# Prmt3 – Protein arginine N-methyltransferase 3 in Mus musculus

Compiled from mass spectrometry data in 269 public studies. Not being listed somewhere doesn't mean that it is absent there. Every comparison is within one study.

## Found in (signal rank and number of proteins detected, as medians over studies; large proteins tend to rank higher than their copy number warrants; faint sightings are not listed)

• B16-F10 cells  no. 850 of 7400 (1 study)
• mIMCD3 cells  no. 1400 of 5400 (1 study)
• colon (Mus musculus with Citrobacter rodentium)  no. 1400 of 4700 (1 study)
• somites  no. 1800 of 7500 (1 study)
• anterior presomitic mesoderm  no. 1800 of 7500 (1 study)
• blood progenitor cells  no. 2000 of 8300 (1 study)
• posterior presomitic mesoderm  no. 2000 of 7400 (1 study)
• pluripotent stem cells  no. 1900 of 7000 (1 study)
• lung adenocarcinoma cells  no. 1700 of 5500 (1 study)
• embryo head  no. 2000 of 7400 (1 study)
• mini-oocytes  no. 1800 of 6000 (1 study)
• activated B cells  no. 2200 of 7800 (2 studies, 2000 to 2400)
• MH22a cells  no. 2000 of 6300 (1 study)
• Pfa1 cells  no. 1600 of 4100 (1 study)
• preCFU-E bone marrow progenitors  no. 1700 of 4400 (1 study)
• tenocytes  no. 2100 of 6200 (1 study)
• GT1-7 cells  no. 1600 of 3700 (1 study)
• retinal progenitor cells  no. 1800 of 4700 (1 study)
• IMG microglial cells  no. 2400 of 7700 (2 studies, 2100 to 2700)
• preMegE bone marrow progenitors  no. 1700 of 4200 (1 study)
• embryo  no. 2000 of 5700 (1 study)
• immortalized macrophages  no. 1900 of 4900 (1 study)
• Ba/F3 cells  no. 1900 of 4900 (3 studies, 1600 to 2700)
• head  no. 2100 of 5800 (1 study)
• colon  no. 2700 of 8800 (3 studies, 1900 to 3400)
• neuroblastoma tumor  no. 2600 of 8200 (2 studies, 1900 to 3300)
• Hepa 1-6 cells  no. 2200 of 6100 (2 studies, 1900 to 2600)
• small cell lung cancer cells  no. 2200 of 5700 (1 study)
• embryonic stem cells  no. 2100 of 5000 (24 studies, middle half 1800 to 2700)
• hematopoietic progenitor cells  no. 2400 of 6600 (1 study)
• CD8+ T cells  no. 2500 of 6700 (11 studies, middle half 2300 to 3000)
• pancreatic cancer organoids  no. 2200 of 5100 (1 study)
• cytotoxic T cells  no. 2500 of 6600 (5 studies, 2400 to 2700)
• NCU10K cells  no. 1800 of 3600 (1 study)
• immortalized bone marrow-derived macrophages  no. 2200 of 5100 (3 studies, 1800 to 3400)
• B16 cells  no. 2300 of 5600 (1 study)
• muscle stem cells  no. 2600 of 6900 (1 study)
• lymph node T cells  no. 2600 of 7000 (1 study)
• LLC cells  no. 2300 of 5500 (1 study)
• NSC-34 cells  no. 2500 of 6300 (1 study)
• spinal cord neural stem cells  no. 2300 of 5400 (1 study)
• hippocampal neurons  no. 2800 of 8000 (1 study)
• neural stem cells  no. 2500 of 6000 (2 studies, 1800 to 3100)
• iKras PDAC cells  no. 2300 of 5100 (1 study)
• podocytes  no. 2800 of 7400 (1 study)
• BMA3.1A7 cells  no. 2400 of 5500 (1 study)
• pancreatic epithelial cells  no. 2400 of 5400 (1 study)
• NIH-3T3 cells  no. 2200 of 4600 (6 studies, 2000 to 2800)
• colon epithelial cells  no. 2600 of 6200 (2 studies, 2100 to 3100)
• T cells  no. 2700 of 6800 (2 studies, 2300 to 3100)
• LM3 cells  no. 2500 of 5800 (1 study)
• lung tumor  no. 2300 of 5000 (2 studies, 2300 to 2400)
• MIN6 cells  no. 3000 of 8300 (1 study)
• cancer-associated fibroblasts  no. 2500 of 5500 (1 study)
• embryonic fibroblasts  no. 2700 of 6500 (18 studies, middle half 2200 to 3000)
• C2C12 cells  no. 2600 of 6100 (2 studies, 1900 to 3300)
• MutuDC cells  no. 2700 of 6400 (1 study)
• spinal cord stem cell cultures  no. 2400 of 4900 (1 study)
• J774A.1 cells  no. 2600 of 5900 (1 study)
• CD4+ T cells  no. 2900 of 7100 (7 studies, 2400 to 4200)
• pericytes  no. 2500 of 5000 (1 study)
• gastruloids  no. 2500 of 5000 (1 study)
• ML-1 cells  no. 2900 of 7000 (1 study)
• visceral adipose tissue  no. 3300 of 8700 (1 study)
• embryonic cerebral cortex  no. 2800 of 6200 (2 studies, 2700 to 2900)
• pancreatic cancer cells  no. 3000 of 7100 (1 study)
• lens  no. 2000 of 3200 (1 study)
• spermatocytes  no. 3100 of 7000 (1 study)
• hepatoma cells  no. 3400 of 8600 (1 study)
• thymus  no. 3300 of 7900 (2 studies, 2400 to 4200)
• brown adipose tissue  no. 3300 of 7900 (1 study)
• natural killer cells  no. 2500 of 4600 (2 studies, 2200 to 2800)
• spermatogonia  no. 2900 of 5900 (2 studies, 2700 to 3100)
• subcutaneous adipose tissue  no. 3600 of 8700 (1 study)
• marginal zone B cells  no. 2700 of 4900 (1 study)
• splenic marginal zone B cells  no. 2700 of 4900 (1 study)
• RAW264.7 cells  no. 2800 of 5300 (3 studies, 2500 to 3200)
• B cells  no. 3200 of 6800 (2 studies, 2500 to 3900)
• AML12 cells  no. 2500 of 4100 (3 studies, 2100 to 2600)
• Th2 cells  no. 3300 of 7200 (2 studies, 2700 to 3900)
• T-cell blasts  no. 2500 of 4100 (1 study)
• Hoxb8 progenitor cells  no. 2700 of 4800 (1 study)
• bone marrow  no. 3400 of 7600 (2 studies, 2500 to 4300)
• N9 microglia  no. 3100 of 6300 (1 study)
• bone marrow pro/pre-B cells  no. 2600 of 4200 (1 study)
• bEnd.3 cells  no. 2900 of 5300 (2 studies, 2400 to 3400)
• full-grown oocytes  no. 2700 of 4200 (1 study)
• peritoneal mast cells  no. 2800 of 4700 (1 study)
• prefrontal cortex  no. 3400 of 6400 (1 study)
• mast cells  no. 3500 of 6600 (1 study)
• hippocampus  no. 3600 of 7100 (2 studies, 3200 to 4000)
• AML cells  no. 3200 of 5600 (1 study)
• activated splenocytes  no. 3100 of 5000 (1 study)
• naive CD8+ T cells  no. 3000 of 4700 (2 studies, 2500 to 3400)
• dorsal root ganglion  no. 4100 of 8800 (2 studies, 3800 to 4400)
• cortical neurons  no. 3200 of 5500 (5 studies, 3000 to 3900)
• peritoneal exudate cells  no. 3000 of 4700 (1 study)
• diaphragm  no. 3400 of 6100 (1 study)
• kidney medullary cells  no. 2900 of 4200 (1 study)
• BV-2 cells  no. 3400 of 6100 (4 studies, 1700 to 3600)
• liver sinusoidal endothelial cells  no. 3600 of 6500 (1 study)
• cortical astrocytes  no. 3600 of 6500 (1 study)
• ovary  no. 3700 of 6900 (2 studies)
• spleen  no. 4000 of 8100 (7 studies, 2500 to 5800)
• fibroblasts  no. 3600 of 6400 (2 studies, 3400 to 3700)
• MEF cells  no. 3200 of 5100 (1 study)
• lung fibroblasts  no. 3800 of 7100 (1 study)
• large intestine  no. 4000 of 7300 (1 study)
• skin fibroblasts  no. 3400 of 5400 (1 study)
• spleen B cells  no. 3600 of 5900 (2 studies, 3400 to 3900)
• primary myoblasts  no. 3700 of 6000 (1 study)
• heart left ventricle  no. 3400 of 5100 (2 studies)
• sciatic nerve  no. 4000 of 7000 (3 studies, 3900 to 4700)
• peritoneal macrophages  no. 4000 of 6800 (1 study)
• preosteoclasts  no. 3600 of 5600 (1 study)
• bone marrow inflammatory monocytes  no. 4000 of 6700 (1 study)
• bone marrow-derived macrophages  no. 3900 of 6200 (7 studies, 2400 to 4600)
• Neuro-2a cells  no. 4200 of 7200 (2 studies, 3800 to 4600)
• brain  no. 4200 of 7200 (12 studies, middle half 3900 to 4800)
• spinal cord macrophages  no. 4600 of 8400 (1 study)
• kidney  no. 4500 of 7900 (5 studies, 3800 to 5500)
• pancreas  no. 4500 of 7900 (1 study)
• blood myeloid cells  no. 3900 of 6000 (1 study)
• cerebral cortex  no. 4200 of 6800 (3 studies, 3900 to 4900)
• femur  no. 4000 of 6200 (1 study)
• splenic red pulp macrophages  no. 4100 of 6400 (1 study)
• E0771 cells  no. 4000 of 6000 (1 study)
• paw skin  no. 4300 of 6900 (2 studies)
• primary neurons  no. 5000 of 9200 (1 study)
• forearm bone  no. 4200 of 6400 (1 study)
• CGR8 cells  no. 4100 of 6000 (1 study)
• microglia  no. 4300 of 6700 (2 studies, 3900 to 4700)
• cultured microglia  no. 4400 of 7000 (1 study)
• γδT17 cells  no. 4100 of 6100 (1 study)
• thalamus  no. 5000 of 8800 (1 study)
• pelvis  no. 4200 of 6100 (1 study)
• striatum  no. 4900 of 8300 (2 studies, 4600 to 5200)
• liver  no. 5000 of 7900 (9 studies, middle half 4100 to 5100)
• testis  no. 5300 of 8900 (2 studies, 4000 to 6600)
• glomeruli  no. 5600 of 9700 (1 study)
• stomach  no. 5000 of 7700 (3 studies, 4100 to 5300)
• forebrain  no. 5200 of 7600 (1 study)
• retina  no. 5100 of 7300 (1 study)
• lung  no. 6100 of 9400 (2 studies, 6000 to 6200)

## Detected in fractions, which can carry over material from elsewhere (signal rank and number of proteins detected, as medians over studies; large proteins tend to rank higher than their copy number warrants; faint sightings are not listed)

• mesothelial cells, cytosol  no. 1100 of 4200 (1 study)
• brain endothelial cells, extracellular vesicles  no. 1300 of 4900 (1 study)
• bone marrow, cytoplasm  no. 1900 of 8000 (1 study)

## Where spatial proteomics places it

• cytosol  E14TG2a cells
• cytoplasm  liver

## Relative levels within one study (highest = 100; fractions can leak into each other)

• BV-2 cells 100, cultured microglia 31, microglia 8
• spleen 100, bone marrow 97, brain 61, large intestine 56, down to lung 25
• fractions of neural stem cells: cytosol 100, whole 54, nucleus 19

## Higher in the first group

• LPS + IL-4 stimulation vs naive — primary B cells from mouse lymph nodes, activated in culture — 6.1x (n=3)
• activated vs naive — primary B cells from mouse lymph nodes — 6.4x (n=3)
• LPS and IL-4 (24 h) vs naive — CD19+ B cells sorted from lymph nodes of adult C57BL/6 mice — 4x (n=3)
• anti-CD40 + IL-4 (40 h) vs naive — B cells purified from lymph nodes of adult C57BL/6 mice — 3.4x (n=3)
• anti-IgM (40 h) vs naive — B cells purified from lymph nodes of adult C57BL/6 mice — 2.5x (n=3)
• anti-IgM + anti-CD40 (40 h) vs naive — B cells purified from lymph nodes of adult C57BL/6 mice — 2.7x (n=3)
• anti-IgM + anti-CD40 + IL-4 (40 h) vs naive — B cells purified from lymph nodes of adult C57BL/6 mice — 3.2x (n=3)
• anti-IgM + IL-4 (40 h) vs naive — B cells purified from lymph nodes of adult C57BL/6 mice — 3.4x (n=3)
• blastocyst vs full-grown oocyte — blastocysts from C57BL/6J female x PWK/PhJ male mice, cultured in vitro from 8-cell embryos vs full-grown oocytes of C57BL/6J female mice — 3.2x (n=2)
• CD3/CD28 stimulation for 48 h vs not stimulated, Foxk1 knockout — CD8+ T cells from wild-type mice — 1.6x (n=4)
• DSS colitis day 80 vs healthy — decellularized extracellular matrix of colon from mice — 11x (n=5)
• wild-type C. rodentium-attached cells (6 dpi) vs uninfected — EpCAM+ colonic epithelial cells sorted from distal colon of C57BL/6 mice — 1.6x (n=3)
• CRM12 C. rodentium-attached cells (6 dpi) vs uninfected — EpCAM+ colonic epithelial cells sorted from distal colon of C57BL/6 mice — 1.4x (n=3)
• 24 h of epiblast-like cell induction vs untreated — mouse embryonic stem cells (E14TG2a) differentiated towards epiblast-like cells — 1.7x (n=4)
• 48 h of epiblast-like cell induction vs untreated — mouse embryonic stem cells (E14TG2a) differentiated towards epiblast-like cells — 2.4x (n=4)
• 72 h of epiblast-like cell induction vs untreated — mouse embryonic stem cells (E14TG2a) differentiated towards epiblast-like cells — 2.1x (n=4)
• 2iL to serum/LIF for 3 days vs 2iL — mouse E14Tg2a embryonic stem cells — 1.7x (n=3)
• 48 h vs 0 h — mouse embryonic stem cell-derived gastruloids — 1.8x (n=3)
• wild-type Citrobacter rodentium infection vs uninfected — intestinal epithelial cells isolated from the colon of mice — 1.4x (n=2)
• postnatal day 30 vs postnatal day 1, wild type — whole lenses of postnatal day 30 C57BL/6J mice vs whole lenses of postnatal day 1 C57BL/6J mice — 2.3x (n=3)
• hepatocyte-specific Atg7 knockout vs control — cytoplasmic fraction of livers from 3-month-old C57BL/6 mice — 6.8x
• HCC recurrence vs no recurrence — distant normal liver tissue of mice with hepatocellular carcinoma — 1.7x (n=7)
• low arginine vs normal arginine medium, both with DMSO — mouse MBEC4 brain microvascular endothelial cells — 1.5x (n=3)
• low arginine vs normal arginine medium, both with GCN2iB — mouse MBEC4 brain microvascular endothelial cells — 1.7x (n=3)
• Cln3Δex7/8 homozygous vs control, at 12 months of age — acutely isolated (CD11b MACS) microglia from mice — 2.1x (n=4)
• 4F mini-oocytes (day 21) vs in vivo fully grown oocytes — oocyte-like cells (mini-oocytes) induced in culture from mouse embryonic stem cells vs fully grown oocytes collected from ovaries of mice — 3.1x (n=3)
• 8F mini-oocytes (day 21) vs in vivo fully grown oocytes — oocyte-like cells (mini-oocytes) induced in culture from mouse embryonic stem cells vs fully grown oocytes collected from ovaries of mice — 2.7x (n=3)
• 24 h activation with anti-CD3/CD28 vs resting, young mice — naive CD4+ T cells purified from spleens of mice — 3.8x (n=3)
• Ube2h conditional knockout (Vav1-Cre) vs wild type — sorted blood reticulocytes of mice — 1.5x (n=3)
• Maea conditional knockout (Vav1-Cre) vs wild type — sorted blood reticulocytes of mice — 2.1x (n=2)
• Ddx41 KI/KI knock-in vs wild type — retina of mice — 1.6x (n=3)

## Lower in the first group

• trametinib plus nintedanib (3 days) vs untreated — secreted proteins in concentrated culture supernatant of mouse 9091 pancreatic cancer cells — 2.9x (n=3)
• trametinib plus nintedanib (7 days) vs untreated — secreted proteins in concentrated culture supernatant of mouse 9091 pancreatic cancer cells — 3.9x (n=3)
• Myc knockout vs control — splenic follicular B cells from mice, sorted and activated in culture with anti-IgM and IL-4 for 24 h — 2x (n=3)
• CYLD-deficient vs wild-type, day 3 of reprogramming — mouse embryonic fibroblasts and early iPSC colonies during reprogramming with Yamanaka factors — 1.7x (n=3)
• Clpp knockout plus Lonp1 knockdown vs control — immortalized mouse embryonic fibroblasts — 1.5x (n=3)
• day 4 neutrophils vs day 0 progenitors, control cells — neutrophils differentiated from mouse Hoxb8 cells for 4 days vs mouse Hoxb8 cell-derived progenitors, before differentiation — quantified only in d0 control (n=3)
• differentiated enterocyte-like state (Wnt inhibition with IWP-2) vs crypt-like state (Wnt stimulation with CHIR99021) — mini-gut organoids grown from mouse Lgr5+ intestinal stem cells in Matrigel — 1.6x (n=3)
• differentiated (Wnt inhibition, IWP-2) vs crypt-like (Wnt stimulation, CHIR99021) — mini-gut organoids grown in Matrigel from mouse Lgr5+ intestinal stem cells — 1.7x (n=3)
• 450 mOsm/l medium vs 350 mOsm/l control, both at 37 °C — quiescent primary lung fibroblasts from mice, grown to confluence in culture — 1.4x (n=2)
• IL-4 vs untreated — cultured primary mouse mast cells — 1.5x (n=4)
• IgE and IL-4 vs untreated — cultured primary mouse mast cells — 2.1x (n=4)
• postnatal day 15 vs day 10 — oocytes isolated from mouse ovaries — 3.9x (n=6)
• zygotene vs leptotene spermatocytes — sorted male germ cells from mouse testis — 3.5x (n=3)

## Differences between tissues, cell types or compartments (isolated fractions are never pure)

• nucleus vs whole cell input — mouse neural stem cells — 2.9x lower (n=4)
• nucleus vs cytosol — mouse neural stem cells — 5.4x lower (n=4)

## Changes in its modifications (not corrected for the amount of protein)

• S24 phosphorylation (Q922H1): etoposide (0.5 µM, 4 h) vs untreated — mouse embryonic stem cells grown in SILAC medium — 1.6x higher (n=2)